RHTO_01970, Xylitol dehydrogenase in Rhodotorula toruloides

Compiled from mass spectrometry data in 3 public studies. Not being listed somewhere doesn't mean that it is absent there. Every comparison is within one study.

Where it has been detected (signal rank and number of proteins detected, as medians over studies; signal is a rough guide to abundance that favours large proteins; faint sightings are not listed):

- cultured cells — no. 310 of 2600 (2 studies, 15 to 610)

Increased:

- Rhodotorula toruloides CBS 14 cells grown in batch bioreactor cultures under nitrogen limitation; xylose vs glucose as sole carbon source: 430-fold (n=3)
- Rhodotorula toruloides CCT 7815 cells grown in batch bioreactors in chemically defined mineral medium; xylose vs glucose as carbon source, exponential phase: 24-fold (n=2)

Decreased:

- Rhodotorula toruloides cells grown on xylose in batch bioreactors; 120 h stationary phase vs 48 h exponential phase: 3.5-fold (n=3)
- Rhodotorula toruloides cells grown on xylose in batch bioreactors; 168 h late stationary phase vs 48 h exponential phase: 5.6-fold (n=3)